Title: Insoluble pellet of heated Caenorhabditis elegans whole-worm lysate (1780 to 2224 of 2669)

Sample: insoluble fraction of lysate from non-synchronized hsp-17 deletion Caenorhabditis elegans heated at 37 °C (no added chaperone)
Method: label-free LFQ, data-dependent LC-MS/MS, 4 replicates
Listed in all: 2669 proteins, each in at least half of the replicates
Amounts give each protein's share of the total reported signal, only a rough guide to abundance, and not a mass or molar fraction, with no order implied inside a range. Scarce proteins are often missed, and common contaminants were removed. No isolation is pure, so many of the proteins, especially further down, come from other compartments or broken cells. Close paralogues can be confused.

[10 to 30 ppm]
aakg-1 (AMP-Activated protein Kinase Gamma subunit) [Q9BHL6]
acdh-13 (Acyl CoA DeHydrogenase) [H2KYN3]
acs-1 (Fatty Acid CoA Synthetase family) [Q9UAV8]
afmd-2 (Abhydrolase_3 domain-containing protein) [O62460]
alg-2 (Protein argonaute) [Q86B39]
algn-2 (GDP-Man:Man(1)GlcNAc(2)-PP-Dol alpha-1,3-mannosyltransferase) [Q19265]
aly-2 (FoP_duplication domain-containing protein) [O62183]
aly-3 (FoP_duplication domain-containing protein) [Q21559]
apd-3 (AP-3 complex subunit delta) [O16637]
ari-2 (Potential E3 ubiquitin-protein ligase ariadne-2) [Q22431]
ark-1 (Ack-related non-receptor tyrosine kinase) [G5EBZ8]
arp-11 (Actin-Related Proteins) [Q9GYR2]
arr-1 (Beta-arrestin arr-1) [P51485]
asd-2 (RNA-binding protein asd-2) [G5EFF1]
ash-2 (Set1/Ash2 histone methyltransferase complex subunit ash-2) [G5EFZ3]
atat-2 (Alpha-tubulin N-acetyltransferase 2) [Q23192]
ate-1 (Arginyl-tRNA--protein transferase 1) [Q8I4H6]
atg-3 (Autophagy-related protein 3) [Q9N369]
atp-4 (ATP synthase-coupling factor 6, mitochondrial) [O16517]
B0041.8 (Plus3 domain-containing protein) [Q95R19]
B0272.4 (Uncharacterized protein B0272.4) [P41942]
B0491.7 (Diphthine methyl ester synthase) [Q17514]
B0511.6 (RNA helicase) [O61815]
bcmo-2 (Beta-Carotene 15,15-MonoOxygenase) [Q9TXT9]
BE0003N10.1 (Polyribonucleotide nucleotidyltransferase) [Q965N3]
bpnt-1 (3(2), 5-BisPhosphate NucleoTidase 1 homolog) [Q23493]
byn-1 (Uncharacterized protein byn-1) [Q20932]
C01C10.2 (Uncharacterized protein C01C10.2) [Q11086]
C06A6.4 (N-acyl-L-amino-acid amidohydrolase) [Q17686]
C06H2.2 (START domain-containing protein) [Q17764]
C08B6.8 (Probable oligoribonuclease) [Q17819]
C10C5.4 (N-acyl-L-amino-acid amidohydrolase) [Q17899]
C14B9.10 (Complex III subunit 9) [Q8MNV8]
C14F11.6 (dTDP-4-dehydrorhamnose 3,5-epimerase) [Q17993]
C16A3.4 (C2H2-type domain-containing protein) [Q18037]
C34E7.4 (GM2 Activator Protein family member) [G5ECE7]
C39B5.5 (Cystatin) [C2BR91]
C46C2.2 (MFS domain-containing protein) [Q18655]
C46F11.4 (RNA helicase) [Q93382]
C50D2.7 (Probable ADP-dependent glucokinase) [Q86S40]
C53D5.5 (Gamma-glutamyltranspeptidase 1) [V6CLP9]
C53H9.2 (CP-type G domain-containing protein) [O01826]
C55A6.3 (DeHydrogenases, Short chain) [P90778]
C55A6.7 (DeHydrogenases, Short chain) [P90781]
cah-6 (Carbonic anhydrase) [O02637]
ccf-1 (CCR4-NOT transcription complex subunit 7) [Q17345]
cdc-37 (Probable Hsp90 co-chaperone cdc37) [O02108]
cdd-2 (Cytidine deaminase) [Q20628]
cdk-7 (Cyclin-dependent kinase 7) [G5EFV5]
cdr-4 (CaDmium Responsive) [G5EDZ7]
ced-7 (ABC transporter ced-7) [P34358]
ceeh-1 (Epoxide hydrolase 1) [G5EBI4]
CELE_D1086.1 (DUF19 domain-containing protein) [O17726]
CELE_E04F6.4 (PLD phosphodiesterase domain-containing protein) [Q19056]
CELE_F08F8.7 (Ribulose-phosphate 3-epimerase) [Q95ZW2]
CELE_F10G8.9 (PKS_KS domain-containing protein) [Q6A1T5]
CELE_F17B5.1 (Thioredoxin domain-containing protein) [O45373]
CELE_F17C8.9 (Aspartate dehydrogenase domain-containing protein) [C0P278]
CELE_F17E9.5 (DUF7087 domain-containing protein) [O61521]
CELE_F22G12.5 (DHR-2 domain-containing protein) [G5EBE8]
CELE_F25B4.8 (GFA domain-containing protein) [Q8MNR9]
CELE_F25H2.4 (MPN domain-containing protein) [Q93568]
CELE_F26F4.12 (ANK_REP_REGION domain-containing protein) [Q95QI6]
CELE_F29A7.4 (CB1 cannabinoid receptor-interacting protein 1) [O16206]
CELE_F38A1.8 (SRP54 domain-containing protein) [G4RYA5]
CELE_F40F8.5 (Secreted protein) [H2L296]
CELE_F42G10.1 (Peptidase_M13 domain-containing protein) [Q09393]
CELE_F45H10.3 (Complex I-B14.5a) [O02267]
CELE_F46C5.9 (WD_REPEATS_REGION domain-containing protein) [G5EFD7]
CELE_F47B8.3 (Glutaredoxin domain-containing protein) [Q20519]
CELE_F52B5.2 (Protein kinase domain-containing protein) [Q20643]
CELE_F53F1.3 (Aldo_ket_red domain-containing protein) [P91998]
CELE_F53H1.4 (Integrator complex subunit 12) [Q86MG4]
CELE_F55A11.6 (GST C-terminal domain-containing protein) [G3MU11]
CELE_F55G11.4 (CUB_2 domain-containing protein) [G5EC22]
CELE_F56B3.11 (TIM21-like protein, mitochondrial) [Q9TXR7]
CELE_K01C8.1 (Threonine ammonia-lyase) [Q21080]
CELE_K02F2.5 (Conserved secreted protein) [O44983]
CELE_K03B4.1 (Seryl-tRNA synthetase) [Q21174]
CELE_K05C4.5 (WD_REPEATS_REGION domain-containing protein) [Q9XUU8]
CELE_K06G5.1 (VWFA domain-containing protein) [Q9XUT9]
CELE_K09E2.3 (DUF1513 domain-containing protein) [Q21392]
CELE_K10C3.4 (Transmembrane protein 98) [O45665]
CELE_K11H12.8 (Growth hormone-inducible transmembrane protein) [P91373]
CELE_M7.8 (aralkylamine N-acetyltransferase) [Q21589]
CELE_R05H5.3 (Thioredoxin domain-containing protein) [Q21763]
CELE_R07E4.3 (Complex III subunit 8) [Q21817]
CELE_R12E2.13 (MIR domain-containing protein) [O61793]
CELE_R186.3 (Signal recognition particle receptor subunit beta) [Q22013]
CELE_T03G6.3 (Ectonucleotide pyrophosphatase/phosphodiesterase family member 6) [Q22129]
CELE_T12B3.3 (GP-PDE domain-containing protein) [Q9UAW8]
CELE_T12G3.4 (Adipocyte plasma membrane-associated protein) [Q22437]
CELE_T19B10.2 (DUF19 domain-containing protein) [Q22562]
CELE_T19B4.5 (Uncharacterized protein) [P91453]
CELE_T20F5.6 (RING-type domain-containing protein) [P91482]
CELE_W01G7.4 (Probable RNA polymerase II nuclear localization protein SLC7A6OS) [Q9XVH5]
CELE_Y105E8A.25 (DH domain-containing protein) [A0A0K3ATL6]
CELE_Y16B4A.2 (Carboxypeptidase) [K8ESM2]
CELE_Y37E11AM.3 (3-dehydrosphinganine reductase) [U4PBL3]
CELE_Y38C1AA.1 (PlsC domain-containing protein) [Q8MXT2]
CELE_Y39A3CL.1 (Minor tail protein) [Q9N412]
CELE_Y39A3CL.4 (TLDc domain-containing protein) [G4SRU7]
CELE_Y47G6A.5 (Tyrosine-protein kinase) [Q8IAA6]
CELE_Y53G8AR.6 (SAP domain-containing protein) [Q9N3G0]
CELE_Y53H1B.2 (Slit-like 3 protein) [G5EDV7]
CELE_Y59E9AL.2 (Nematode Specific Peptide family) [G5ECF8]
CELE_Y66D12A.9 (Proteasome activator complex subunit 3) [Q95PZ7]
CELE_Y67D8A.2 (Phosphorylase b kinase regulatory subunit) [U4PCD4]
CELE_Y69E1A.5 (Phosphatidylethanolamine-binding protein) [Q9XW37]
CELE_Y6B3B.9 (C2H2-type domain-containing protein) [Q9U1T1]
CELE_Y6E2A.4 (SUN domain-containing protein) [O45969]
CELE_Y71H2AM.1 (Probable tRNA N6-adenosine threonylcarbamoyltransferase) [Q9BL28]
CELE_Y75B8A.7 (U3 small nucleolar ribonucleoprotein protein MPP10) [Q9XW58]
CELE_Y92H12BL.7 (Rho-GAP domain-containing protein) [A0A5S9MQG4]
CELE_ZK1058.9 (Uncharacterized protein) [C9IY22]
CELE_ZK1098.11 (N-acetyltransferase domain-containing protein 1) [G5EE42]
CELE_ZK550.3 (Peptidase_M3 domain-containing protein) [O62512]
cey-1 (CSD_1 domain-containing protein) [O62213]
cey-2 (CSD_1 domain-containing protein) [P91306]
cfim-2 (Cleavage Factor IM (CFIm) homolog) [C1P629]
chch-3 (MICOS complex subunit MIC19) [Q21551]
chin-1 (CHImaeriN (Rac-GTPase-activating protein) homolog) [Q965N4]
cla-1 (Protein clarinet) [W6RTA4]
clec-91 (C-type lectin domain-containing protein 91) [Q94417]
clic-1 (Clathrin light chain) [P90961]
clik-1 (CaLponIn-liKe proteins) [Q23050]
cmk-1 (Calcium/calmodulin-dependent protein kinase type 1) [Q9TXJ0]
cmtr-1 (Cap-specific mRNA (nucleoside-2'-O-)-methyltransferase 1) [Q9NAA5]
cogc-1 (Conserved oligomeric Golgi complex subunit 1) [G5EE66]
cogc-5 (Conserved oligomeric Golgi complex subunit 5) [P91151]
copz-1 (Probable coatomer subunit zeta) [O17901]
coq-3 (Ubiquinone biosynthesis O-methyltransferase, mitochondrial) [O18235]
cpf-2 (RRM domain-containing protein) [O45577]
cpg-1 (Chondroitin proteoglycan 1) [Q17802]
cpi-2 (Cystatin cpi-2) [G5ECM9]
cpr-6 (Cathepsin B-like cysteine proteinase 6) [P43510]
crn-2 (Cell death-related nuclease 2) [G5EG18]
csn-5 (COP9 signalosome complex subunit 5) [P91001]
cst-1 (Serine/threonine-protein kinase cst-1) [Q9NB31]
ctr-9 (RNA polymerase-associated protein CTR9) [Q03560]
cyn-5 (Peptidyl-prolyl cis-trans isomerase 5) [P52013]
cyp-13A5 (Putative cytochrome P450 CYP13A5) [Q27514]
cyp-37a1 (CYtochrome P450 family) [Q9XVA6]
cysl-1 (Cysteine synthase 1) [Q93244]
czw-1 (Centromere/kinetochore protein zw10 homolog) [Q19642]
dab-1 (PID domain-containing protein) [Q8I4G9]
daf-18 (Phosphatidylinositol 3,4,5-trisphosphate 3-phosphatase and dual-specificity protein phosphatase daf-18) [G5EE01]
daf-25 (Dauer abnormal formation protein 25) [Q9N3Q8]
dcaf-1 (DDB1- and CUL4-associated factor homolog 1) [Q21106]
dcr-1 (Endoribonuclease dcr-1) [P34529]
ddx-23 (RNA helicase) [Q95QN2]
dgn-1 (Alpha-dystroglycan) [Q22629]
dhs-24 (DeHydrogenases, Short chain) [Q9U1Y6]
dlg-1 (Disks large homolog 1) [G5ECY0]
dnc-5 (DyNactin Complex component) [Q9N4I1]
dnj-11 (DnaJ homolog subfamily C member 2) [Q94216]
dnj-13 (J domain-containing protein) [Q20774]
dnj-19 (DNaJ domain (Prokaryotic heat shock protein)) [O16303]
dnj-25 (Auxilin) [G5EDJ6]
dnj-30 (J domain-containing protein) [Q95Y44]
dph-1 (2-(3-amino-3-carboxypropyl)histidine synthase subunit 1) [P49958]
dpl-1 (Transcription factor dpl-1) [Q22703]
dpm-1 (Dolichol-phosphate mannosyltransferase subunit 1) [Q9TYJ7]
ehbp-1 (EH (Eps-15-homology) domain Binding Protein family) [G5ECW3]
ekl-1 (Tudor domain-containing protein) [Q19731]
enpp-1 (Ectonucleotide pyrophosphatase/phosphodiesterase C27A7.1) [P90754]
epg-3 (Ectopic P granules protein 3) [Q9XWU8]
erm-1 (Moesin/ezrin/radixin homolog 1) [G5EBK3]
exc-4 (Chloride intracellular channel exc-4) [Q8WQA4]
exoc-7 (Exocyst complex component 7) [P91149]
exos-4.1 (Putative exosome complex component RRP41) [Q17533]
F23B12.7 (Uncharacterized protein F23B12.7) [Q19753]
F36G3.2 (Uncharacterized protein F36G3.2) [Q09318]
F42H10.6 (Putative esterase F42H10.6) [P34419]
F44B9.8 (Probable replication factor C subunit 5) [P34429]
F57B9.1 (Putative pyridoxamine 5'-phosphate oxidase) [Q20939]
faah-3 (Amidase domain-containing protein) [O45089]
fat-6 (Delta(9)-fatty-acid desaturase fat-6) [G5EGN2]
fbxa-64 (F-box domain-containing protein) [P91522]
fcp-1 (RNA polymerase II subunit A C-terminal domain phosphatase) [Q95QG8]
fem-2 (Protein phosphatase fem-2) [P49594]
fkb-6 (Peptidylprolyl isomerase) [O45418]
flad-1 (Probable FAD synthase) [Q22017]
fld-1 (TLC domain-containing protein fld-1) [G5EF48]
fre-1 (NADPH-dependent diflavin oxidoreductase 1) [G5EGH9]
garr-1 (Probable H/ACA ribonucleoprotein complex subunit 1-like protein) [Q9TYK1]
gbh-1 (Probable gamma-butyrobetaine dioxygenase) [Q19000]
gfat-2 (Glutamine--fructose-6-phosphate transaminase (isomerizing)) [Q19699]
ggtb-1 (Probable geranylgeranyl transferase type-2 subunit beta) [P41992]
glh-2 (ATP-dependent RNA helicase glh-2) [Q966L9]
gly-4 (Polypeptide N-acetylgalactosaminyltransferase 4) [Q8I136]
gly-8 (Probable N-acetylgalactosaminyltransferase 8) [O45293]
grd-10 (Ground-like domain-containing protein) [O44471]
grld-1 (Glutamate Receptor Level Decreased) [H2KYB8]
gsp-3/gsp-4 (Serine/threonine-protein phosphatase PP1-gamma) [O02658]
gsr-1 (Glutathione reductase, mitochondrial) [Q93379]
gst-10 (Glutathione S-transferase P 10) [Q9N4X8]
gstk-2 (Glutathione s-transferase kappa 2) [Q18973]
gsto-3 (GST N-terminal domain-containing protein) [O17234]
gtf-2f1 (Transcription initiation factor IIF subunit alpha) [Q17558]
haf-2 (HAlF transporter (PGP related)) [O02086]
henn-1 (Small RNA 2'-O-methyltransferase) [P34283]
hex-2 (Beta-N-acetylhexosaminidase) [G5EFL1]
hgap-2 (Heterodimeric GTPase Activating Protein subunit) [A0A1I6CM66]
hil-2 (Histone H1.2) [P15796]
hmgs-1 (Hydroxymethylglutaryl-CoA synthase) [P54871]
hpo-19 (NADH-cytochrome b5 reductase) [O16521]
hpo-27 (Maestro heat-like repeat-containing protein family member 1 homolog) [K8ERU3]
ife-3 (Eukaryotic translation initiation factor 4E-3) [O61955]
imp-2 (Intramembrane protease 2) [P49049]
imp-3 (IntraMembrane Protease (IMPAS) family) [Q18408]
ipmk-1 (Kinase) [O62519]
ivns-1 (BTB domain-containing protein) [Q21854]
kin-18 (Serine/threonine-protein kinase SULU) [P46549]
klp-12 (Kinesin-like protein klp-12) [G5EGS3]
lbp-9 (Fatty acid-binding protein homolog 9) [Q965W1]
let-526 (ARID domain-containing protein) [J7SA49]
lgc-34 (Neur_chan_LBD domain-containing protein) [O17274]
lin-33 (Ras-associating domain-containing protein) [Q9TYQ5]
lin-61 (Protein lin-61) [B2D6M2]
lis-1 (Lissencephaly-1 homolog) [Q9NDC9]
lntl-1 (LIN-24 (Twenty-four) Like) [H2KYP1]
lrs-2 (Leucyl-tRNA synthetase) [G5EBH2]
mac-1 (Protein mac-1) [Q9NAG4]
mask-1 (Ankyrin repeat and KH domain-containing protein mask-1) [Q21920]
mbd-2 (MBD_C domain-containing protein) [G5ECR1]
mboa-6 (Lysophospholipid acyltransferase 5) [O01925]
mcm-2 (DNA replication licensing factor MCM2) [Q9XXI9]
mec-18 (AMP-binding domain-containing protein) [O45873]
metl-18 (MEthylTransferase Like) [Q21069]
mig-2 (Rac-like GTPase) [G5EBV3]
mlc-3 (Myosin, essential light chain) [P53014]
mlc-5 (Myosin-2 essential light chain) [Q9XVI9]
mlp-1 (LIM zinc-binding domain-containing protein) [H2KZV8]
moc-1 (Molybdopterin molybdenumtransferase) [G5EGH2]
mog-4 (Probable pre-mRNA-splicing factor ATP-dependent RNA helicase mog-4) [O45244]
mogs-1 (Mannosyl-oligosaccharide glucosidase) [Q19426]
mom-4 (Mitogen-activated protein kinase kinase kinase mom-4) [Q9XTC6]
mop-25.2 (MO25-like protein 2) [O18211]
mpdu-1 (Mannose-P-dolichol utilization defect 1 protein homolog) [Q20157]
mrg-1 (Mortality factor related protein 1) [A7DTF0]
mrpl-38 (Mitochondrial Ribosomal Protein, Large) [Q9BL86]
mrps-17 (Small ribosomal subunit protein uS17m) [Q11189]
mrps-18b (Mitochondrial Ribosomal Protein, Small) [Q22470]
mrps-21 (Mitochondrial Ribosomal Protein, Small) [Q9GYI2]
mrps-22 (Mitochondrial Ribosomal Protein, Small) [Q9U3Q0]
mrps-34 (Mitochondrial Ribosomal Protein, Small) [Q21601]
mrps-35 (MRP-S28 domain-containing protein) [Q9NEI6]
mrps-6 (Mitochondrial Ribosomal Protein, Small) [O61791]
mrps-7 (Small ribosomal subunit protein uS7m) [Q95Q11]
msh-6 (DNA mismatch repair protein) [Q9N3T8]
mup-2 (Troponin T) [Q27371]
natc-1 (Protein MAK10 homolog) [O17003]
nbet-1 (BET1 homolog) [G5EEU1]
ncbp-2 (Nuclear cap-binding protein subunit 2) [Q93594]
ndub-2 (Probable NADH dehydrogenase [ubiquinone] 1 beta subcomplex subunit 2, mitochondrial) [Q20412]
nduf-2.2 (Complex I-49kD) [Q22800]
nep-17 (NEPrilysin metallopeptidase family) [O45569]
nep-2 (Neprilysin-2) [O44857]
nmat-2 (Nicotinamide/nicotinic acid mononucleotide adenylyltransferase 2) [P91851]
nmrk-1 (Molybdopterin synthase catalytic subunit) [P91500]
nol-6 (Nucleolar protein 6) [Q95XY4]
npp-12 (Nuclear Pore complex Protein) [P91495]
npp-13 (Nuclear pore protein) [Q9BKT9]
npp-14 (Nuclear pore complex protein 14) [Q17602]
npp-2 (Nuclear pore complex protein Nup85) [Q22078]
npp-21 (Nuclear Pore complex Protein) [Q5WRT8]
npp-24 (Protein npp-24) [Q09372]
npp-3 (Nuclear Pore complex Protein) [Q21436]
npp-6 (Nuclear Pore complex Protein) [P91350]
nsy-1 (Mitogen-activated protein kinase kinase kinase nsy-1) [Q21029]
ooc-5 (Torsin-like protein) [Q95NU5]
otub-1 (Ubiquitin thioesterase otubain-like) [Q9XVR6]
oxy-5 (Uncharacterized protein) [A7DT45]
pat-3 (Integrin beta pat-3) [Q27874]
pdk-1 (3-phosphoinositide-dependent protein kinase 1) [Q9Y1J3]
pdpr-1 (Pyruvate Dehydrogenase Phosphatase Regulatory subunit) [Q9U300]
pes-4 (Patterned Expression Site) [Q95Y67]
pho-14 (Intestinal acid PHOsphatase) [O17373]
pkc-2 (Protein kinase C-like 2) [P90980]
plk-1 (Serine/threonine-protein kinase plk-1) [P34331]
plrg-1 (WD_REPEATS_REGION domain-containing protein) [G5EEL2]
pmp-4 (Peroxisomal Membrane Protein related) [O45730]
png-1 (Peptide-N(4)-(N-acetyl-beta-glucosaminyl)asparagine amidase) [Q9TW67]
PRL-1 (Putative prenylated protein tyrosine phosphatase) [G5EG43]
prmt-9 (PRotein arginine MethylTransferase) [O02325]
prp-17 (WD_REPEATS_REGION domain-containing protein) [O44729]
prp-31 (Pre-mRNA-processing factor 31) [Q9N592]
pus-1 (PseudoU_synth_1 domain-containing protein) [Q9XXN0]
R102.4 (Uncharacterized protein R102.4) [Q21890]
rab-6.1 (Ras-related protein rab-6.1) [P34213]
rbg-2 (Rab3 GTPase-activating protein regulatory subunit) [Q22670]
rbm-26 (RRM domain-containing protein) [A0A2K5ATT0]
rbm-3.2 (RRM domain-containing protein) [O45713]
rde-12 (DEAD-box ATP-dependent RNA helicase rde-12) [P90897]
rde-4 (RNA interference promoting factor) [G5EBF5]
rfc-2 (AAA domain-containing protein) [O44175]
rfc-3 (RFC (DNA replication factor) family) [Q18547]
rfc-4 (Replication factor C subunit 4) [P53016]
rha-1 (ATP-dependent RNA helicase A) [Q22307]
rhr-1 (Rh-like protein-2) [Q22947]
rla-2 (60S acidic ribosomal protein P2) [Q9U1X9]
rnp-4 (RNA-binding protein rnp-4) [Q21832]
rnp-7 (U1 small nuclear ribonucleoprotein 70 kDa) [Q09584]
rnr-2 (Ribonucleoside-diphosphate reductase small chain) [P42170]
rpac-19 (Probable DNA-directed RNA polymerases I and III subunit RPAC2) [P34476]
rpb-10 (DNA-directed RNA polymerases I, II, and III subunit RPABC5) [Q9GR61]
rpb-8 (Probable DNA-directed RNA polymerases I, II, and III subunit RPABC3) [Q19826]
rpc-1 (DNA-directed RNA polymerase subunit) [Q18566]
rpl-29 (60S ribosomal protein L29) [O45226]
rpl-39 (Large ribosomal subunit protein eL39) [P52814]
rpoa-2 (DNA-directed RNA polymerase I subunit RPA2 homolog) [Q27493]
rrsr-1 (Ribosome biogenesis regulatory protein homolog) [Q9XVT0]
rskn-1 (Putative ribosomal protein S6 kinase alpha-1) [Q21734]
rsu-1 (Ras SUppressor homolog) [Q09497]
sars-2 (Seryl-tRNA synthetase) [G5EF77]
sco-1 (SCO (Yeast Suppressor of Cytochrome Oxidase deficiency) homolog) [Q17557]
sec-11 (Signal peptidase complex catalytic subunit SEC11) [Q9N3D0]
sec-3 (Exocyst complex component 1) [Q20678]
sec-5 (Exocyst complex component 2) [Q22706]
sel-1 (Sel-1 protein) [Q17378]
sfxn-5 (Sideroflexin-5) [Q5FC79]
sgk-1 (Serine/threonine-protein kinase sgk-1) [Q2PJ68]
sipa-1 (Rap-GAP domain-containing protein) [A0A486WTR7]
skpo-3 (ShKT domain-containing protein) [Q95QH5]
slc-36.5 (Aa_trans domain-containing protein) [Q18595]
sma-9 (Transcription factor sma-9) [Q7JM44]
smg-3 (MIF4G domain-containing protein) [G5EDT8]
smg-6 (PINc domain-containing protein) [Q1T6W7]
smo-1 (Small ubiquitin-related modifier) [P55853]
smrd-1 (SWI/SNF-related matrix-associated actin-dependent regulator of chromatin subfamily A containing DEAD/H box 1 homolog) [G5EDG2]
snr-4 (Probable small nuclear ribonucleoprotein Sm D2) [Q18786]
sod-1 (Superoxide dismutase [Cu-Zn]) [P34697]
sph-1 (MARVEL domain-containing protein) [O44511]
spl-3 (Sphingosine Phosphate Lyase) [Q966E7]
syx-5 (Putative syntaxin-5) [Q20797]
T01D1.4 (Probable inactive acireductone dioxygenase 1) [P91416]
T05G5.5 (Uncharacterized protein T05G5.5) [P34558]
T19C3.4 (Uncharacterized protein T19C3.4) [Q10010]
tba-5 (Tubulin alpha chain) [Q19490]
tdo-2 (Tryptophan 2,3-dioxygenase) [Q09474]
thoc-3 (WD_REPEATS_REGION domain-containing protein) [P91867]
thoc-5 (THO Complex (Transcription factor/nuclear export) subunit) [H2L0N5]
tiar-2 (TIA-1/TIAL RNA binding protein homolog) [Q9U2F5]
trxr-1 (Thioredoxin reductase 1) [Q17745]
tsp-8 (Tetraspanin) [Q19983]
ttll-12 (Tubulin--tyrosine ligase-like protein 12) [Q09512]
ttr-24 (TransThyretin-Related family domain) [Q9XXR4]
ttr-45 (TransThyretin-Related family domain) [Q2EEM8]
ttr-47 (TransThyretin-Related family domain) [O61977]
ttr-5 (Transthyretin-like protein 5) [Q03575]
tufm-2 (Elongation factor Tu, mitochondrial) [G5EDF5]
tyr-4 (TYRosinase) [O01497]
ubc-7 (Probable ubiquitin-conjugating enzyme E2 7) [P34477]
ubh-1 (Ubiquitin carboxyl-terminal hydrolase) [Q9UAV3]
ubr-4 (UBR-type domain-containing protein) [O01808]
ubr-5 (UBR E3 ubiquitin ligase homolog) [G5EDT9]
ubxn-3 (UBX domain-containing protein 3) [H2L056]
ubxn-4 (UBX domain-containing protein 4) [P34631]
ubxn-6 (UBX domain-containing protein 6) [Q8WTJ4]
ugt-41 (Glucuronosyltransferase) [O16922]
ugt-49 (UDP-glucuronosyltransferase) [Q17399]
ule-5 (Uterine Lumin Expressed/locailized) [Q9XWT3]
ulp-2 (Ubiquitin-like protease 2) [Q23238]
unc-1 (Protein unc-1) [Q21190]
unc-132 (AAA_28 domain-containing protein) [A0A168H9Z7]
unc-61 (Septin-type G domain-containing protein) [Q9U277]
unc-78 (Actin-interacting protein 1) [Q11176]
usp-48 (Ubiquitin carboxyl-terminal hydrolase usp-48) [G5ECC7]
usp-50 (USP domain-containing protein) [G5EBW2]
utx-1 (UTX (Ubiquitously transcribed TPR on X) homolog) [A0A131MCP7]
vab-10 (GAR domain-containing protein) [A0A1N7SYN9]
vacl-14 (Protein VAC14 homolog) [Q21225]
vars-1 (Valyl-tRNA synthetase) [Q23360]
vps-11 (Vacuolar protein sorting-associated protein 11 homolog) [Q09600]
vps-2 (Related to yeast Vacuolar Protein Sorting factor) [Q9U2F6]
vps-26 (Vacuolar protein sorting-associated protein 26) [O01258]
vps-45 (Related to yeast Vacuolar Protein Sorting factor) [H2KYN0]
vti-1 (t-SNARE coiled-coil homology domain-containing protein) [O18230]
W03F9.1 (Zinc finger protein ZPR1 homolog) [O16999]
wago-1 (Argonaute protein wago-1) [Q21770]
wdr-12 (Ribosome biogenesis protein WDR12 homolog) [P91343]
wrt-2 (WaRThog (Hedgehog-like family)) [Q20677]
xpb-1 (General transcription and DNA repair factor IIH helicase subunit XPB) [Q95PZ4]
xpd-1 (General transcription and DNA repair factor IIH helicase subunit XPD) [Q9N3L2]
xpo-3 (Exportin-T) [Q9GYQ7]
Y106G6E.4 (Probable 5-formyltetrahydrofolate cyclo-ligase) [Q9XWE6]
Y54E10A.10 (Ribosome production factor 2 homolog) [Q9N3F0]
ykt-6 (YKT6 (Yeast v-SNARE) homolog) [Q9TXZ9]
ZK512.2 (Probable ATP-dependent RNA helicase DDX55 homolog) [P34640]

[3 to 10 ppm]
amph-1 (AMPHiphysin homolog) [Q21004]
ari-1.1 (E3 ubiquitin-protein ligase ari-1.1) [O01965]
atg-16.1 (Autophagic-related protein 16.1) [Q19124]
C25F9.4 (SNF2_N domain-containing protein) [O62078]
C34C6.4 (Glucose-methanol-choline oxidoreductase N-terminal domain-containing protein) [Q18429]
cbp-1 (Protein cbp-1) [P34545]
cbs-1 (Cystathionine beta-synthase cbs-1) [G5EFH8]
cdgs-1 (Phosphatidate cytidylyltransferase) [P53439]
CELE_F02D8.4 (Peptidase_M14 domain-containing protein) [G5EC96]
CELE_F10C1.9 (LZ_Tnp_IS66 domain-containing protein) [G4S1A4]
CELE_F25B4.7 (ADP/ATP translocase) [P91270]
CELE_F49B2.6 (Aminopeptidase) [G5EGH4]
CELE_F58A6.1 (Delta(3,5)-Delta(2,4)-dienoyl-CoA isomerase, mitochondrial) [Q20959]
CELE_R119.2 (AMP_N domain-containing protein) [O61710]
CELE_R166.2 (Cleft lip and palate transmembrane protein 1 homolog) [Q22003]
CELE_T02H6.1 (WD_REPEATS_REGION domain-containing protein) [A9D0C6]
CELE_T07D3.9 (HotDog ACOT-type domain-containing protein) [H2L0J4]
CELE_T16G1.7 (CHK domain-containing protein) [Q9U368]
CELE_W05H9.1 (Lysosome-Related Organelle protein) [Q23179]
CELE_Y54E10A.6 (B3_4 domain-containing protein) [Q9N3F2]
cest-35.1 (Carboxylic ester hydrolase) [O16497]
clh-1 (Chloride channel protein) [G5EDQ0]
cnx-1 (Calnexin) [P34652]
daf-15 (Raptor_N domain-containing protein) [G5EF88]
daf-16 (Forkhead box protein O) [O16850]
dap-3 (Mammalian cell Death Associated Protein related) [G5EFC8]
ddx-27 (RNA helicase) [Q95XM9]
dnc-2 (Probable dynactin subunit 2) [Q09248]
ech-7 (Enoyl-CoA Hydratase) [Q9NEZ8]
eif-2d (Eukaryotic translation initiation factor 2D) [Q18186]
epn-1 (ENTH domain-containing protein) [Q9BI72]
exl-1 (Chloride intracellular channel exl-1) [O45405]
gst-20 (Glutathione S-Transferase) [G5EC71]
hgap-1 (Rap-GAP domain-containing protein) [V6CLC2]
him-4 (EGF-like domain-containing protein) [A0A4V0IK01]
hmp-2 (Beta-catenin-like protein hmp-2) [O44326]
hpo-31 (CCA tRNA nucleotidyltransferase 1, mitochondrial) [Q93795]
ipp-5 (Probable type I inositol 1,4,5-trisphosphate 5-phosphatase) [Q17848]
K07C11.7 (UPF0046 protein K07C11.7) [Q21268]
lon-8 (Protein lon-8) [G5EGH7]
marb-1 (Isochorismatase domain-containing protein) [Q20062]
mrrf-1 (Ribosome-recycling factor, mitochondrial) [P91478]
obr-1 (Oxysterol-binding protein) [Q95Q23]
otub-3 (OTU domain-containing protein) [F5GU87]
pak-1 (Serine/threonine-protein kinase pak-1) [Q17850]
riok-1 (Serine/threonine-protein kinase RIO1) [O44959]
rpb-9 (DNA-directed RNA polymerase II subunit rpb-9) [Q965S0]
rrf-1 (RNA-directed RNA polymerase) [G3MU40]
sem-5 (Sex muscle abnormal protein 5) [P29355]
sid-5 (Systemic RNA interference defective protein 5) [Q19443]
T20B12.7 (Anamorsin homolog) [P41847]
trpp-3 (Trafficking protein particle complex subunit 3 homolog) [P34605]
ugt-22 (UDP-glucuronosyltransferase) [Q9U3Q6]
ugt-62 (UDP-glucuronosyltransferase) [Q21603]
Y92H12BL.1 (Threonylcarbamoyladenosine tRNA methylthiotransferase) [Q8MXQ7]